Title: Sus scrofa Ectonucleotide pyrophosphatase/phosphodiesterase 7 (ENPP7)

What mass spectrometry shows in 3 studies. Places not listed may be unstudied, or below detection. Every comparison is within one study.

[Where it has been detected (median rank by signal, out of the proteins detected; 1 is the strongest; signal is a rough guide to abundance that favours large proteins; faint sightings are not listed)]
ileal contents | no. 120 of 270 (1 study)
jejunum | no. 1500 of 3500 (1 study)
pancreas | no. 3900 of 6900 (1 study)